HexCer 18:1;O2/25:1;O

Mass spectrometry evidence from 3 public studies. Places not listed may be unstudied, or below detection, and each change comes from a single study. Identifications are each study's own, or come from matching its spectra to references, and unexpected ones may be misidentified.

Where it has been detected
• hippocampus (Homo sapiens) — 1 study
• brain (Mus musculus) — 1 study
• ear skin (Mus musculus) — 1 study
• hippocampus (Rattus norvegicus) — 1 study